Citrobacter rodentium rplA – 50S ribosomal protein L1

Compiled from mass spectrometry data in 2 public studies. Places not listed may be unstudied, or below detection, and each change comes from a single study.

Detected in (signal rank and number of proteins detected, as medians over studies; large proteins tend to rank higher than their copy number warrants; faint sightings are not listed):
* colon epithelium (Mus musculus with Citrobacter rodentium) | #3800 of 6300 (1 study)

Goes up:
* wild-type C. rodentium-attached cells (6 dpi) vs uninfected [EpCAM+ colonic epithelial cells sorted from distal colon of C57BL/6 mice]: 27x (n=3)
* CRM12 C. rodentium-attached cells (6 dpi) vs uninfected [EpCAM+ colonic epithelial cells sorted from distal colon of C57BL/6 mice]: 8.1x (n=3)
* C. rodentium-attached vs non-attached cells, wild-type infection at 6 dpi [EpCAM+ colonic epithelial cells sorted from distal colon of C57BL/6 mice]: 10x (n=3)
* C. rodentium-attached vs non-attached cells, CRM12 infection at 6 dpi [EpCAM+ colonic epithelial cells sorted from distal colon of C57BL/6 mice]: 3.7x (n=3)